# PF3D7_1316900 Enhancer of polycomb-like protein in Plasmodium falciparum

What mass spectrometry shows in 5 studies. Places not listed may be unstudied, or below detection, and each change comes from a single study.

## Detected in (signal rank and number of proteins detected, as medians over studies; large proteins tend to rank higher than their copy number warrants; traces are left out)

* cultured cells | rank 1500 of 3800 (2 studies, 1400 to 1700)
* cultured cells (Plasmodium falciparum with Homo sapiens) | rank 1500 of 2500 (1 study)
* gametocytes | rank 2100 of 4300 (1 study)
* asexual blood stage (Plasmodium falciparum with Homo sapiens) | rank 2700 of 5900 (1 study)

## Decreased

* Plasmodium falciparum gametocytes in cultured human red blood cells | GD1 knockout vs wild type, day 5 | 1.6× (n=5)

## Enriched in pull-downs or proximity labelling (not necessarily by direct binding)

* GFP-trap pull-downs from nuclear extract of mixed-stage asexual Plasmodium falciparum 3D7 parasites | BDP1-GFP pull-down vs control beads | 8.4× (n=4)
* GFP-trap pull-downs from nuclear extract of mixed-stage asexual Plasmodium falciparum 3D7 parasites | PF3D7_0306100-GFP pull-down vs control beads | 4.8× (n=4)
* GFP-trap pull-downs from nuclear extract of mixed-stage asexual Plasmodium falciparum 3D7 parasites | PF3D7_1451200-GFP pull-down vs control beads | 16× (n=4)
* anti-HA pull-downs from nuclear extract of mixed-stage asexual Plasmodium falciparum 3D7 parasites | BDP2-HA pull-down vs control beads | 5.4× (n=4)